Title: Methionine aminopeptidase (MAP1A), Drosophila melanogaster

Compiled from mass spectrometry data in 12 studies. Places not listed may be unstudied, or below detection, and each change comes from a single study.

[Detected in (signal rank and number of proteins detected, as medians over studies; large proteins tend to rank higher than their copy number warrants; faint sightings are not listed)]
testis [rank 460 of 5700 (1 study)]
larva [rank 1100 of 5100 (2 studies, 770 to 1500)]
embryo [rank 620 of 1600 (1 study)]
prepupa [rank 1400 of 6900 (1 study)]
S2 cells (Drosophila melanogaster with Cricket paralysis virus) [rank 770 of 1400 (1 study)]
S2 cells [rank 800 of 1400 (1 study)]
flight muscle [rank 1200 of 2200 (1 study)]
head [rank 2300 of 5100 (2 studies, 2100 to 2400)]

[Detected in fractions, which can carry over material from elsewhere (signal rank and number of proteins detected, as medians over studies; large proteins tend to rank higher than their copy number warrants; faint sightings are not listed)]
L2-4 cells, soluble nuclear extract [rank 860 of 3800 (1 study)]
L2-4 cells, chromatin [rank 820 of 3400 (1 study)]

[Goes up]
P. entomophila infection (16 h) vs uninfected, in dissected guts of adult male Drosophila melanogaster: 1.7× (n=5)
P. entomophila infection (16 h) vs uninfected, in dissected guts of adult female Drosophila melanogaster: 2.4× (n=5)

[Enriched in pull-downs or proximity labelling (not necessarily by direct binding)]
formaldehyde crosslinked vs non-crosslinked, in oligo-dT polyA+ RNA pull-downs from Drosophila S2 cells: 9.6× (n=3)

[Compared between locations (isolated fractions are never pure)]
jump muscle vs flight muscle, in Drosophila melanogaster: 1.5× higher (n=2)